# snu-13 – Small nuclear ribonucleoprotein associated homolog 13, Caenorhabditis elegans

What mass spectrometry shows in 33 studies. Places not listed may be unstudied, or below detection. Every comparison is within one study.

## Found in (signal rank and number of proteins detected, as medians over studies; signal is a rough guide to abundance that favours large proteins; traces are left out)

gonad: #140 of 2500 (1 study)
adult worm: #160 of 2100 (1 study)
L4 larva: #260 of 3800 (2 studies, 140 to 380)
whole organism: #300 of 4100 (6 studies, 240 to 1900)
whole body: #390 of 5100 (8 studies, middle half 190 to 560)
larva: #380 of 3300 (1 study)
gravid adult: #400 of 3400 (1 study)
dauer larva: #540 of 3100 (1 study)
whole animal: #750 of 4700 (4 studies, 470 to 2000)
embryo: #530 of 1900 (1 study)
intestine: #570 of 2100 (1 study)
germline: #350 of 720 (1 study)
young adult: #750 of 3000 (4 studies, 240 to 1000)
whole worm: #800 of 1400 (1 study)

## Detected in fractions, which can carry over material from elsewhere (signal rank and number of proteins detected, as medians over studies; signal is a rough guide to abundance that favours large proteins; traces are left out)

whole animal, polysomes: #240 of 2900 (1 study)
L4 larva, mitochondria: #420 of 5900 (1 study)
whole-animal lysate, soluble fraction: #680 of 4000 (1 study)
whole animal, insoluble fraction: #670 of 3900 (1 study)

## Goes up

added Sip1 vs no added chaperone — soluble fraction of lysate from non-synchronized hsp-17 deletion Caenorhabditis elegans heated at 37 °C — 1.5-fold (n=4)
ncl-1 RNAi vs control RNAi at adult day 2 — whole adult Caenorhabditis elegans worms fed E. coli HT115 — 1.8-fold (n=5)
ncl-1 RNAi vs control RNAi at adult day 6 — whole adult Caenorhabditis elegans worms fed E. coli HT115 — 2.2-fold (n=5)

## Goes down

day 6 vs day 0, wild type — insoluble protein aggregates from Caenorhabditis elegans — 1.6-fold (n=3)

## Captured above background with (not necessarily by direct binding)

unmodified C RNA bait vs beads only — streptavidin bead pull-downs from gravid adult Caenorhabditis elegans lysate — 29-fold (n=3)

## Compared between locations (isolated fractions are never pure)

gonad vs intestine, single-worm tissue — Caenorhabditis elegans — 5.3-fold higher (n=6)
gonad vs intestine, tissue pooled from five worms — Caenorhabditis elegans — 2.3-fold higher (n=4)
gonad vs intestine — Caenorhabditis elegans — 4.3-fold higher (n=3)